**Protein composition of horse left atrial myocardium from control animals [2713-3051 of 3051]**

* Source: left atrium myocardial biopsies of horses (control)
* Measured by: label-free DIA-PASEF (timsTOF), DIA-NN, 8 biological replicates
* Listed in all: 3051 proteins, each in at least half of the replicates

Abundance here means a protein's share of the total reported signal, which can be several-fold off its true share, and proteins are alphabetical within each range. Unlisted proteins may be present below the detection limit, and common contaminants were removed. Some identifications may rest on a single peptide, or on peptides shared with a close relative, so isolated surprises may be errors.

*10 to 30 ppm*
* AKT2 Isoform of A0A5F5PYR8, AKT serine/threonine kinase 2 [A0A9L0RC99]
* ARL1 ADP ribosylation factor like GTPase 1 [A0A3Q2HKK7]
* ATP6V1D ATPase H+ transporting V1 subunit D [A0A9L0S1U8]
* CHGB Chromogranin B [F6W4S8]
* DPYD Isoform of A0A9L0RNT1, Dihydropyrimidine dehydrogenase [A0A3Q2H373]
* ECSIT ECSIT signaling integrator [A0A9L0RW64]
* FXR1 Isoform of A0A3Q2GTD4, RNA-binding protein FXR1 [A0A3Q2GSI8]
* GLYCTK Isoform of F6QH72, Glycerate kinase [A0A9L0RD00]
* KIF13A Isoform of F6WVP9, Kinesin family member 13A [A0A9L0R278]
* LAGE3 L antigen family member 3 [A0A3Q2HA32]
* LOC100049837 Arylamine N-acetyltransferase 1 [A0A9L0SZU5]
* LOC100073089 SMB domain-containing protein [F7CG05]
* LOC111770964 BTB domain-containing protein [A0A3Q2KYR8]
* LSM14A Isoform of A0A3Q2LLZ1, LSM14A mRNA processing body assembly factor [A0A3Q2HU85]
* MVD Diphosphomevalonate decarboxylase [F6ZMR1]
* NDRG3 NDRG family member 3 [A0A3Q2HDM2]
* NUP62 Isoform of A0A9L0TKC2, Nucleoporin 62 [A0A9L0S9V3]
* PBDC1 Polysaccharide biosynthesis domain containing 1 [F7BQQ6]
* POLR2B DNA-directed RNA polymerase subunit beta [F6ZLV2]
* RALA Isoform of A0A9L0SV36, RAS like proto-onco A [A0A9L0RWV1]
* RBFOX2 Isoform of A0A9L0TEB4, RNA binding protein fox-1 homolog 2 [A0A5F5PSL4]
* RDM1 Isoform of A0A5F5PID7, RAD52 motif-containing protein 1 [A0A5F5PLF5]
* RP2 Isoform of A0A9L0SHH2, Protein XRP2 [A0A3Q2HX29]
* RRAGC Isoform of F7E1I4, Ras related GTP binding C [A0A9L0SEH0]
* SNX12 Isoform of A0A9L0QYN9, Sorting nexin 12 [A0A3Q2H2K6]
* SQSTM1 Sequestosome 1 [F6WA05]
* TEX264 Testis expressed 264, ER-phagy receptor [A0A9L0SWB3]
* TPK1 thiamine diphosphokinase [A0A3Q2H2L5]
* UBL4A Ubiquitin-like protein 4A [F7AGG0]
* ZRANB2 Isoform of F7APL8, Zinc finger Ran-binding domain-containing protein 2 [A0A5F5PJF2]

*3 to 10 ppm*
* A0A9L0QYU6 Ig-like domain-containing protein
* A0A9L0S3I7 Interferon induced protein with tetratricopeptide repeats 5
* A0A9L0TMM9 Uncharacterized protein
* AAK1 Isoform of F7B0G7, AP2 associated kinase 1 [A0A3Q2GRS4]
* ABRACL Costars family protein ABRACL [A0A3Q2KWQ4]
* ACACB Isoform of F6WVE9, Acetyl-CoA carboxylase beta [A0A9L0S0W2]
* ACBD3 Acyl-CoA binding domain containing 3 [F7CP01]
* ACBD6 Acyl-CoA-binding domain-containing protein 6 [A0A5F5PRE5]
* ACSL6 Long-chain-fatty-acid--CoA ligase [A0A3Q2H6X6]
* ADAMTSL4 ADAMTS like 4 [A0A9L0T191]
* AEBP1 Isoform of F7C2Y5, AE binding protein 1 [A0A9L0SUS4]
* AGFG1 Isoform of A0A9L0RHF0, ArfGAP with FG repeats 1 [A0A3Q2GW35]
* AMPD3 Isoform of A0A9L0RYP3, Adenosine monophosphate deaminase 3 [A0A9L0R8L6]
* ANKRD16 Isoform of F7E0J7, Ankyrin repeat domain 16 [A0A5F5PQT0]
* ANKRD2 Isoform of F6Y1S2, Ankyrin repeat domain 2 [A0A9L0TQK1]
* API5 Isoform of A0A5F5PLI6, Apoptosis inhibitor 5 [A0A3Q2I292]
* APOB Apolipoprotein B [A0A3Q2HRX3]
* APTX Aprataxin [A0A3Q2L6G4]
* ARG1 Arginase 1 [A0A9L0T6I4]
* ARIH1 RBR-type E3 ubiquitin transferase [A0A3Q2KV13]
* ARPIN Isoform of F6W2Q3, Actin related protein 2/3 complex inhibitor [A0A9L0T9F4]
* AS3MT Isoform of A0A9L0S0F2, Arsenite methyltransferase [A0A5F5PS30]
* ASB11 Isoform of A0A5F5PVN5, Ankyrin repeat and SOCS box containing 11 [F7DYI5]
* ATG3 Isoform of A0A3Q2L0A4, Ubiquitin-like-conjugating enzyme ATG3 [A0A3Q2H2Q9]
* ATP6V0A1 Isoform of A0A9L0T164, V-type proton ATPase subunit a [A0A3Q2H816]
* BAD Isoform of A0A9L0RK88, BCL2 associated agonist of cell death [A0A9L0RB69]
* BOD1 Isoform of F6Y6P9, Biorientation of chromosomes in cell division 1 [A0A5F5PIN0]
* BZW2 Basic leucine zipper and W2 domains 2 [A0A3Q2HTZ8]
* C1H15orf61 Uncharacterized protein [A0A9L0RG01]
* C24H14orf180 Chromosome 24 C14orf180 homolog [F7AYN0]
* C6orf136 Chromosome 6 open reading frame 136 [F7CCN7]
* C7H11orf54 Isoform of A0A9L0RJN7, Chromosome 7 C11orf54 homolog [A0A3Q2KK98]
* CAMK1 Isoform of F6YNX6, Calcium/calmodulin dependent protein kinase I [A0A9L0RL15]
* CAND1 Isoform of A0A9L0TIB6, Cullin associated and neddylation dissociated 1 [A0A9L0SMI3]
* CAND2 Isoform of F7CNJ5, Cullin associated and neddylation dissociated 2 (putative) [A0A3Q2HDN1]
* CASTOR1 Isoform of A0A9L0SDL0, Cytosolic arginine sensor for mTORC1 subunit 1 [A0A3Q2HW39]
* CCDC127 Isoform of A0A9L0SU81, Coiled-coil domain containing 127 [A0A9L0QZN0]
* CCDC141 Isoform of A0A3Q2H3Q9, Coiled-coil domain containing 141 [A0A3Q2GZ29]
* CCDC91 Isoform of A0A3Q2I0T3, Coiled-coil domain containing 91 [A0A3Q2GYR9]
* CD163 CD163 molecule [A0A9L0SDX4]
* CD81 Isoform of F6Q9S8, Tetraspanin [A0A3Q2I0B3]
* CDH19 Cadherin 19 [A0A3Q2I9J3]
* CDIPT Isoform of F6SE67, CDP-diacylglycerol--inositol 3-phosphatidyltransferase [A0A3Q2IBZ9]
* CDK4 Isoform of A0A9L0T4I0, Cyclin dependent kinase 4 [A0A9L0SPA2]
* CETN2 Centrin 2 [A0A3Q2GW16]
* CHP1 Isoform of A0A9L0TR70, Calcineurin like EF-hand protein 1 [A0A9L0T040]
* CMPK2 Cytidine/uridine monophosphate kinase 2 [F6PQ62]
* CNN2 Isoform of A0A3Q2HEE5, Calponin [A0A3Q2GW77]
* CNTN1 Isoform of A0A3Q2I6U4, Contactin-1 [A0A3Q2GS85]
* CNTNAP2 Uncharacterized protein [F6T0D2]
* COL21A1 Isoform of A0A5F5PRC2, Collagen type XXI alpha 1 chain [F6S2J9]
* CRABP1 Isoform of A0A3Q2HZJ8, Cellular retinoic acid binding protein 1 [A0A3Q2H507]
* CRBN Protein cereblon [A0A3Q2IC00]
* CRISP3 Cysteine-rich secretory protein 3 [O19010]
* CRYM Crystallin mu [A0A9L0S1H6]
* CSK Tyrosine-protein kinase [A0A3Q2HGY5]
* CTNNA1 Isoform of A0A9L0RRN9, Catenin alpha 1 [A0A9L0RAZ5]
* CXADR CXADR Ig-like cell adhesion molecule [A0A9L0RG90]
* CYB5R1 Cytochrome b5 reductase 1 [A0A9L0RD91]
* CYFIP1 Cytoplasmic FMR1-interacting protein [A0A3Q2H094]
* DBH Dopamine beta-hydroxylase [Q9XTA0]
* DCAF11 Isoform of F6VSE4, DDB1 and CUL4 associated factor 11 [A0A9L0RC85]
* DCTN4 Dynactin subunit 4 [A0A3Q2I1R5]
* DCTPP1 dCTP pyrophosphatase 1 [A0A9L0R497]
* DHODH Dihydroorotate dehydrogenase (quinone), mitochondrial [F7C5A0]
* DHRS7C Dehydrogenase/reductase 7C [F7AS64]
* DHX9 Isoform of F6UTW6, RNA helicase [F6U8V0]
* DMPK Isoform of A0A3Q2LCM0, non-specific serine/threonine protein kinase [A0A3Q2H2H3]
* DMTN Isoform of A0A3Q2KLN5, Dematin actin binding protein [A0A9L0RMY6]
* DNAJB1 Isoform of A0A9L0R2C2, DnaJ heat shock protein family (Hsp40) member B1 [F7CKI0]
* DNAJC28 Isoform of F7DY24, DnaJ heat shock protein family (Hsp40) member C28 [A0A9L0R4A3]
* DNASE2 deoxyribonuclease II [F7BNI3]
* DNPH1 Isoform of F7ADB2, 2'-deoxynucleoside 5'-phosphate N-hydrolase 1 [A0A9L0R2V4]
* DOHH Deoxyhypusine hydroxylase [F6QI75]
* DPYSL5 Dihydropyrimidinase like 5 [A0A3Q2GSG2]
* DST Dystonin [A0A3Q2HLS8]
* EFEMP2 Isoform of F6T962, EGF containing fibulin extracellular matrix protein 2 [A0A5F5PL54]
* EIF3M Isoform of F6UQ25, Eukaryotic translation initiation factor 3 subunit M [A0A9L0S9F0]
* EIF4G1 Isoform of F6QYF7, Eukaryotic translation initiation factor 4 gamma 1 [A0A3Q2GV76]
* EMC1 Isoform of F6U072, ER membrane protein complex subunit 1 [A0A5F5PNY3]
* EMILIN3 Elastin microfibril interfacer 3 [A0A5F5Q2B2]
* ENPP2 Isoform of A0A3Q2HYR4, Ectonucleotide pyrophosphatase/phosphodiesterase 2 [A0A3Q2H8V4]
* EPB42 Isoform of F6ZDW1, Erythrocyte membrane protein band 4.2 [A0A9L0R4H8]
* ESYT1 Extended synaptotagmin 1 [A0A9L0S221]
* ETF1 Isoform of F6PU05, Eukaryotic translation termination factor 1 [A0A9L0T6D1]
* EXOSC4 Exosome component 4 [F6ZU96]
* F5 Coagulation factor V [F7DZ01]
* FADD FAS-associated death domain protein [F6S6C9]
* FAM98B Isoform of A0A9L0S081, Family with sequence similarity 98 member B [A0A5F5PPL9]
* FBXO2 Isoform of A0A9L0RT83, F-box protein 2 [A0A9L0RAB8]
* FBXO40 Isoform of A0A3Q2KYL7, F-box protein 40 [F7AGM6]
* FCGRT Isoform of A0A9L0T9P6, Fc gamma receptor and transporter [A0A9L0SDR9]
* FDPS Farnesyl diphosphate synthase [A0A3Q2L3W8]
* FER1L5 Isoform of A0A3Q2H5Y9, Fer-1 like family member 5 [F6Y8Z9]
* FLG2 Filaggrin 2 [A0A3Q2GT41]
* FOLH1 Isoform of F6TC16, Folate hydrolase 1 [A0A3Q2H7P5]
* FRZB Secreted frizzled-related protein 3 [F6WNV3]
* FYTTD1 Isoform of A0A9L0SPW5, UAP56-interacting factor [F7B5A3]
* GAP43 Isoform of A0A5F5PTB2, Neuromodulin [A0A3Q2H0U3]
* GBP6 Guanylate binding protein family member 6 [A0A3Q2LTG3]
* GGCT gamma-glutamylcyclotransferase [A0A5F5PPB2]
* GNG2 Isoform of A0A5F5PUL5, Guanine nucleotide-binding protein subunit gamma [A0A3Q2GW11]
* GNPNAT1 Isoform of A0A9L0TM16, Glucosamine 6-phosphate N-acetyltransferase [F7CMI6]
* GOLGA3 Isoform of F6T175, Golgin A3 [A0A3Q2I2I5]
* GPC1 Isoform of F7DRG2, Glypican 1 [A0A5F5PG09]
* GRN Isoform of F7AB03, Granulin [A0A3Q2GVQ5]
* H3-3A Isoform of A0A9R1SHG0, H3.3 histone A [A0A3Q2H2Z6]
* HACD1 Very-long-chain (3R)-3-hydroxyacyl-CoA dehydratase [F7DHR4]
* HMGN1 Uncharacterized protein [A0A9L0S4V0]
* HSPA12B Heat shock protein family A (Hsp70) member 12B [F6WFM8]
* HUWE1 Isoform of A0A3Q2HWQ7, HECT-type E3 ubiquitin transferase [A0A3Q2H4T8]
* INPP4B Isoform of F7DBC5, Inositol polyphosphate-4-phosphatase type II B [A0A3Q2H2Y0]
* INPP5A Isoform of A0A3Q2KRB1, inositol-polyphosphate 5-phosphatase [A0A3Q2HPX8]
* IRF2BP2 Isoform of F6VPN9, Interferon regulatory factor 2 binding protein 2 [A0A9L0TNK8]
* ITIH5 Inter-alpha-trypsin inhibitor heavy chain 5 [F6QBB1]
* ITPR3 Isoform of A0A3Q2LBD5, Inositol 1,4,5-trisphosphate receptor [A0A3Q2HXE0]
* JUP Junction plakoglobin [A0A5F5Q220]
* KBTBD13 Kelch repeat and BTB domain containing 13 [F6XYH4]
* KCTD16 Potassium channel tetramerization domain containing 8 [A0A3Q2IAA8]
* KIF1C Isoform of F6PRX7, Kinesin family member 1C [A0A9L0S532]
* LARP1 La ribonucleoprotein 1, translational regulator [A0A3Q2GU68]
* LBR Delta(14)-sterol reductase LBR [A0A3Q2GWX9]
* LIMCH1 Isoform of A0A3Q2GZ75, LIM and calponin homology domains 1 [A0A3Q2GSH5]
* LMAN2L Lectin, mannose binding 2 like [A0A3Q2L8J8]
* LOC100050599 Microtubule-associated protein RP/EB family member 3 [A0A9L0T0M6]
* LOC100051754 Prothymosin alpha [A0A3Q2H613]
* LOC100065733 Ig-like domain-containing protein [F6ZJN9]
* LOC100068447 Isoform of A0A9L0RM79, Ig-like domain-containing protein [A0A3Q2H074]
* LOC100630171 C-C motif chemokine [A0A9L0R7I8]
* LOC100630350 Transmembrane protein 14C [A0A9L0SDW9]
* LOC100630489 C-X-C motif chemokine [F6RMK1]
* LOC100630543 Metallothionein [A0A3Q2H2U4]
* LOC102149924 C-type lectin domain-containing protein [A0A9L0REE6]
* LOC111767442 Isoform of A0A9L0RBM9, Tumor protein D52 [A0A3Q2H5F6]
* LOC111770574 Lipocalin/cytosolic fatty-acid binding domain-containing protein [A0A3Q2HX90]
* LPCAT3 Lysophosphatidylcholine acyltransferase 3 [A0A9L0R8S0]
* LRRC59 Isoform of F6QIV1, Uncharacterized protein [A0A9L0SMJ1]
* LSM12 LSM12 homolog [F6YE35]
* MAP2K1 Isoform of A0A9L0T611, Mitogen-activated protein kinase kinase 1 [A0A9L0RNU0]
* MAP3K20 Isoform of F7C6D7, Protein kinase domain-containing protein [A0A3Q2LJQ7]
* MAPK12 mitogen-activated protein kinase [A0A3Q2HKN3]
* MARK1 Isoform of A0A3Q2LKQ3, non-specific serine/threonine protein kinase [A0A3Q2HE29]
* MBLAC2 Metallo-beta-lactamase domain containing 2 [F6RY70]
* MME Isoform of F7B8E7, Membrane metalloendopeptidase [A0A3Q2GTX2]
* MMP9 Matrix metallopeptidase 9 [F7AGL5]
* MOCOS Molybdenum cofactor sulfurase [A0A3Q2I7U0]
* MRAS Muscle RAS onco homolog [F7BQ74]
* MRPL43 Large ribosomal subunit protein mL43 [A0A3Q2KUL4]
* MRPS18A Isoform of A0A9L0TEP6, Mitochondrial ribosomal protein S18A [A0A9L0R1G0]
* MRPS34 Mitochondrial ribosomal protein S34 [F6W9G1]
* MRPS9 Isoform of F7AQB8, Mitochondrial ribosomal protein S9 [A0A9L0RDR3]
* MRRF Isoform of A0A9L0REI5, Mitochondrial ribosome recycling factor [A0A3Q2H662]
* MST1 Isoform of A0A9L0S9Z6, Macrophage stimulating 1 [A0A9L0RXC8]
* MTMR2 Isoform of F6VTT0, Phosphatidylinositol-3,5-bisphosphate 3-phosphatase [A0A5F5PM94]
* MTMR6 Isoform of F7CWR6, phosphatidylinositol-3-phosphatase [A0A3Q2I7Q4]
* MTRES1 Isoform of A0A9L0SVI5, Mitochondrial transcription rescue factor 1 [A0A3Q2HXE6]
* MTRF1 Isoform of A0A9L0TGT6, Mitochondrial translation release factor 1 [A0A3Q2HDB3]
* MTX1 Isoform of F7DLU0, Metaxin 1 [A0A9L0RMJ9]
* MYADM Myeloid associated differentiation marker [F7D6J0]
* NEDD4L Isoform of F6WJX8, E3 ubiquitin-protein ligase [A0A5F5PSL3]
* NEFL Neurofilament light chain [F6W6H2]
* NIBAN2 Isoform of A0A9L0SAP2, Niban apoptosis regulator 2 [A0A9L0TT21]
* NOS3 Nitric oxide synthase [F6REP3]
* NRBP1 Isoform of A0A9L0RZE8, Nuclear receptor binding protein 1 [A0A3Q2I4K8]
* NSDHL Isoform of F6V9H5, NAD(P) dependent steroid dehydrogenase-like [A0A9L0SKJ7]
* NUB1 Isoform of A0A9L0TVA1, Negative regulator of ubiquitin like proteins 1 [A0A3Q2I3G4]
* NUDT12 Isoform of F7DVQ3, Nudix hydrolase 12 [A0A9L0T6W2]
* NUDT18 Nudix hydrolase 18 [F6RHM5]
* OSBP Oxysterol binding protein [F6Y6W9]
* OXSR1 Isoform of A0A9L0T0B6, Oxidative stress responsive kinase 1 [A0A9L0RLV2]
* PACS1 Phosphofurin acidic cluster sorting protein 1 [A0A9L0RTZ7]
* PAPLN Isoform of F6VT48, Papilin, proteoglycan like sulfated glycoprotein [A0A5F5Q294]
* PAWR Isoform of F6UHS4, Pro-apoptotic WT1 regulator [A0A3Q2I6W1]
* PCTP START domain-containing protein [A0A5F5PRJ2]
* PCYT1A choline-phosphate cytidylyltransferase [A0A3Q2HDA8]
* PEX19 Isoform of A0A9L0S5E0, Peroxisomal biogenesis factor 19 [A0A5F5PWG0]
* PGAM5 PGAM family member 5, mitochondrial serine/threonine protein phosphatase [A0A9L0R7R5]
* PLAA Isoform of F7CG24, Phospholipase A2 activating protein [A0A9L0RA27]
* PLBD2 Isoform of F6X085, Phospholipase B-like [A0A3Q2HAG4]
* PLCB3 Isoform of A0A5F5PG25, 1-phosphatidylinositol 4,5-bisphosphate phosphodiesterase [F6PJE1]
* PLEK Isoform of A0A9L0T257, Pleckstrin [A0A3Q2HKV6]
* PLEKHF2 Pleckstrin homology and FYVE domain containing 2 [A0A3Q2HWW6]
* PLOD3 procollagen-lysine 5-dioxygenase [F7B3H1]
* PLRG1 Pleiotropic regulator 1 [A0A3Q2I9L3]
* PLS1 Isoform of F7C0E6, Plastin 1 [A0A5F5PVF7]
* POGLUT1 Isoform of A0A9L0TDD4, Protein O-glucosyltransferase 1 [A0A9L0SZ04]
* POLR2I DNA-directed RNA polymerase subunit [F6ZTX6]
* PPP1R14A Isoform of F6ZGW6, Protein phosphatase 1 regulatory subunit 14 [A0A5F5PR92]
* PPP1R14B Protein phosphatase 1 regulatory subunit 14 [F6Q2M3]
* PPP1R3D Isoform of A0A9L0SE12, Protein phosphatase 1 regulatory subunit [F6QWR4]
* PPP2R3A Isoform of F7D7G4, Protein phosphatase 2 regulatory subunit B''alpha [F7D2I0]
* PRKN Isoform of A0A5F5PHB2, E3 ubiquitin-protein ligase parkin [A0A3Q2H5V8]
* PRNP Major prion protein [A0A3Q2HBS4]
* PROS1 Isoform of A0A3Q2HAN3, Protein S [A0A3Q2GY85]
* PRPF8 Pre-mRNA processing factor 8 [F6RNK0]
* PRSS57 Serine protease 57 [A0A3Q2LEE0]
* PTEN Isoform of F6WQ37, Phosphatase and tensin homolog [A0A3Q2IHV3]
* PTGS1 Prostaglandin-endoperoxide synthase 1 [A0A9L0RE63]
* PTPMT1 Protein tyrosine phosphatase mitochondrial 1 [F6S2U8]
* PTPRG Isoform of A0A9L0TH63, protein-tyrosine-phosphatase [A0A5F5PZL7]
* PTPRK Isoform of A0A5F5Q018, protein-tyrosine-phosphatase [A0A5F5PJ69]
* PTRH2 Isoform of A0A9L0T7V4, Peptidyl-tRNA hydrolase 2 [A0A9L0S2T4]
* PYROXD2 Isoform of F6SSJ8, Pyridine nucleotide-disulphide oxidoreductase domain 2 [A0A9L0S3T6]
* QKI KH domain-containing RNA-binding protein QKI [Q5W9D6]
* RAB11FIP5 Isoform of F7DA24, RAB11 family interacting protein 5 [A0A3Q2KXT4]
* RAB27A small monomeric GTPase [F6SEK7]
* RAB5A Isoform of F6Z904, RAB5A, member RAS onco family [A0A9L0RZZ5]
* RANGRF RAN guanine nucleotide release factor [A0A9L0S5H5]
* RAP1GDS1 Isoform of A0A9L0T351, Rap1 GTPase-GDP dissociation stimulator 1 [A0A3Q2IE81]
* RBM12 RNA binding motif protein 12 [F6WKN7]
* RCC2 Regulator of chromosome condensation 2 [A0A3Q2GWN1]
* RCN2 Reticulocalbin 2 [A0A3Q2HWB7]
* RDH14 Retinol dehydrogenase 14 [A0A3Q2LGE8]
* RELA Isoform of A0A9L0TFF0, RELA proto-onco, NF-kB subunit [A0A3Q2GZS8]
* RHCE Isoform of A0A5F5Q3W2, Ammonium transporter AmtB-like domain-containing protein [A0A5F5PMS7]
* RHOB Ras homolog family member B [F6V7X6]
* RHOT1 Ras homolog family member T1 [A0A3Q2GSV3]
* RIGI Isoform of A0A9L0TQS8, RNA sensor RIG-I [A0A9L0QZ83]
* RNPEP Arginyl aminopeptidase [F6Y2D5]
* ROCK1 Isoform of F6XUQ9, non-specific serine/threonine protein kinase [A0A3Q2L241]
* RPL18 Isoform of A0A5F5Q4U9, Ribosomal protein L18 [A0A5F5PJQ5]
* RPL3 Isoform of F6UUX5, Ribosomal protein L3 [A0A9L0SEK6]
* RPL34 Isoform of F7CGI0, Uncharacterized protein [A0A9L0RSB6]
* RPL37A Isoform of A0A9L0S029, 60S ribosomal protein L37a [A0A3Q2HSG5]
* RRBP1 Isoform of F7D6P8, Ribosome binding protein 1 [A0A3Q2HNK9]
* s100A7 Protein S100-A7 [Q14ST5]
* SCAMP1 Isoform of F6Y9U1, Secretory carrier-associated membrane protein [A0A5F5PLT8]
* SCFD1 Isoform of A0A9L0SZ30, Sec1 family domain containing 1 [A0A9L0S1I6]
* SDHAF2 Succinate dehydrogenase complex assembly factor 2 [A0A5F5PXI8]
* SERPINA5 Isoform of F6R5Y2, Serpin family A member 5 [A0A3Q2HNU8]
* SF3B5 Splicing factor 3B subunit 5 [F6QIH9]
* SFRP1 Secreted frizzled related protein 1 [A0A3Q2LJ28]
* SGSH N-sulfoglucosamine sulfohydrolase [F6RC31]
* SH3BGRL2 Isoform of A0A3Q2LPN3, SH3 domain-binding glutamic acid-rich-like protein [A0A5F5Q3T2]
* SHC1 Isoform of F7AAR6, SHC adaptor protein 1 [A0A5F5PQV2]
* SIRT2 Isoform of A0A9L0S242, Sirtuin 2 [F6URN9]
* SIRT4 Isoform of F7AG27, NAD-dependent protein lipoamidase sirtuin-4, mitochondrial [A0A3Q2H8N6]
* SLC12A7 Solute carrier family 12 member 7 [A0A3Q2GUB7]
* SLC7A6OS Probable RNA polymerase II nuclear localization protein SLC7A6OS [F6WM69]
* SNAP23 Isoform of F6XAB0, Synaptosome associated protein 23 [A0A3Q2HHZ2]
* SNRPE Isoform of A0A9L0TD65, Small nuclear ribonucleoprotein E [A0A3Q2I5S5]
* SNTB1 Isoform of F7AZK8, Syntrophin beta 1 [A0A5F5PNE8]
* SNX4 Isoform of F6Y397, Sorting nexin 4 [A0A3Q2LI53]
* SPAG9 Isoform of F6T9Q0, Sperm associated antigen 9 [A0A3Q2I8C4]
* SPPL2A Isoform of A0A9L0R2I1, Signal peptide peptidase like 2A [A0A3Q2GU99]
* SRSF4 Serine and arginine rich splicing factor 4 [F6QYC5]
* STAR Isoform of A0A9L0R3M9, Steroidogenic acute regulatory protein [A0A9L0RMF6]
* STAT3 Isoform of A0A9L0SQC1, Signal transducer and activator of transcription 3 [A0A9L0SJ42]
* STEAP4 Isoform of A0A9L0S0A8, STEAP4 metalloreductase [A0A3Q2KVD8]
* STK3 Isoform of A0A9L0T6S1, Serine/threonine kinase 3 [A0A3Q2GSJ0]
* STOML2 Isoform of A0A9L0SFY1, Stomatin like 2 [A0A3Q2IL45]
* STX7 Isoform of F7BYV5, Syntaxin 7 [A0A3Q2H5R2]
* SWAP70 Isoform of A0A9L0S1X4, Switching B cell complex subunit SWAP70 [A0A5F5PIW6]
* SYN2 Isoform of F6YHV2, Synapsin II [A0A9L0SJB9]
* SYNPO Synaptopodin [A0A3Q2HD71]
* SYP Synaptophysin [F7DRQ5]
* TAB1 TGF-beta activated kinase 1 (MAP3K7) binding protein 1 [A0A3Q2H537]
* TAGLN3 Transgelin [F6ZBC3]
* TAOK1 Isoform of A0A9L0SSW8, TAO kinase 1 [A0A3Q2GZK1]
* TAX1BP1 Tax1 binding protein 1 [A0A5K1UGM7]
* TBC1D17 TBC1 domain family member 17 [A0A9L0SEC2]
* TBCD Isoform of A0A9L0T322, Tubulin-specific chaperone D [A0A3Q2GY52]
* TBRG4 Isoform of A0A9L0SQT2, Transforming growth factor beta regulator 4 [A0A9L0RSZ0]
* TCEA1 Transcription elongation factor A1 [A0A9L0S200]
* TES Testin [Q2QLB2]
* THBS1 Thrombospondin 1 [F6YR34]
* THRAP3 Isoform of F6U4J8, Thyroid hormone receptor associated protein 3 [A0A3Q2I6P6]
* TIMM10B Translocase of inner mitochondrial membrane 10B [A0A9L0S0Y9]
* TMEM143 Isoform of A0A5F5PTE2, Transmembrane protein 143 [F6RLI1]
* TMEM38A Isoform of A0A5F5PSA8, Transmembrane protein 38A [F6RXY9]
* TMEM97 Transmembrane protein 97 [F6SZ43]
* TOM1 Isoform of F6SCH8, Target of myb1 membrane trafficking protein [A0A3Q2IAX1]
* TPRKB Isoform of A0A9L0TC47, TP53RK binding protein [F7DJK5]
* TRMT5 tRNA methyltransferase 5 [A0A9L0S840]
* UBE2D1 Isoform of A0A9L0T597, Ubiquitin conjugating enzyme E2 D1 [A0A3Q2KWY6]
* UBE2I Ubiquitin conjugating enzyme E2 I [F6UL81]
* UBFD1 Isoform of A0A9L0RU32, Ubiquitin family domain containing 1 [A0A5F5PSX8]
* UBQLN2 Ubiquilin 2 [A0A9L0RF00]
* UBR4 Ubiquitin protein ligase E3 component n-recognin 4 [A0A3Q2GTB7]
* VPS37C VPS37C subunit of ESCRT-I [A0A5F5PY05]
* VPS4B Isoform of F7A7E6, Vacuolar protein sorting 4 homolog B [A0A3Q2H4Z3]
* WDFY1 WD repeat and FYVE domain containing 1 [A0A3Q2HDN2]
* WIPI1 Isoform of F7ARU7, WD repeat domain, phosphoinositide interacting 1 [A0A9L0TJJ9]
* XPO1 Isoform of A0A3Q2I6B8, Exportin 1 [A0A3Q2HDB9]
* YTHDF3 Isoform of A0A9L0R930, YTH domain-containing family protein [A0A3Q2GXB8]
* ZC2HC1A Isoform of A0A9L0T4T1, Zinc finger C2HC-type containing 1A [A0A9L0SE34]
* ZER1 Isoform of F6V9U8, Zyg-11 related cell cycle regulator [A0A3Q2HJU9]

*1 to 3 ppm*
* AKT1 Isoform of A0A9L0S0G0, AKT serine/threonine kinase 1 [A0A5F5PSV3]
* CHN1 Isoform of F6TGZ5, Chimaerin [A0A5F5PK19]
* CIAPIN1 Cytokine induced apoptosis inhibitor 1 [A0A5F5PSY9]
* CTNNBL1 Isoform of A0A9L0SDR3, Catenin beta like 1 [A0A3Q2H286]
* DDI2 Isoform of F7E081, UBA domain-containing protein [A0A3Q2LB51]
* EXOC4 Isoform of A0A9L0T3Z3, Exocyst complex component 4 [A0A9L0QWG2]
* GOSR2 Golgi SNAP receptor complex member 2 [A0A3Q2KV03]
* LLGL1 Isoform of F7CIU8, LLGL scribble cell polarity complex component 1 [A0A9L0R4H2]
* LOC100050480 Proline dehydrogenase [A0A9L0RYH2]
* LY9 Isoform of F7B2J9, Lymphocyte antigen 9 [A0A3Q2I6L8]
* MAP1S Isoform of F7CBN7, Microtubule associated protein 1S [A0A3Q2L7Q6]
* METTL15 Isoform of A0A9L0TIZ5, Methyltransferase like 15 [A0A3Q2GS07]
* MPP4 MAGUK p55 scaffold protein 4 [F6UMS3]
* NMT2 Isoform of A0A5F5PWQ7, Glycylpeptide N-tetradecanoyltransferase [A0A5F5PJT2]
* PABPC4L Poly(A) binding protein cytoplasmic 4 like [A0A3Q2GWP2]
* PPCDC Isoform of F7BS93, Phosphopantothenoylcysteine decarboxylase [A0A9L0TBX9]
* PRMT3 Isoform of A0A9L0S6F0, Protein arginine methyltransferase 3 [A0A3Q2H2U5]
* SRRM1 Isoform of A0A3Q2I3I4, Serine and arginine repetitive matrix 1 [A0A3Q2H2E6]
* TMEM35A Transmembrane protein 35A [F6S7R1]
* XRCC6 Isoform of A0A9L0T295, X-ray repair cross complementing 6 [A0A3Q2H7W3]
* ZYG11B Isoform of F7BAX0, Zyg-11 family member B, cell cycle regulator [A0A3Q2HN54]

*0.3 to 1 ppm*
* ARMC10 Armadillo repeat containing 10 [A0A3Q2HEP8]